# PF3D7_1217500 (Uncharacterized protein) in Plasmodium falciparum

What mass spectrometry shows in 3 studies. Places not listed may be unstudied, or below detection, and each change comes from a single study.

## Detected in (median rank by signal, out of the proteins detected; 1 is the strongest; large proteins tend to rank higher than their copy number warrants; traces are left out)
asexual blood stage (Plasmodium falciparum with Homo sapiens): rank 2100 of 5900 (1 study)
cultured cells: rank 2000 of 3800 (2 studies, 1900 to 2200)
gametocytes: rank 2700 of 4300 (1 study)

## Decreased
GD1 knockout vs wild type, day 5 — Plasmodium falciparum gametocytes in cultured human red blood cells — 1.8-fold (n=5)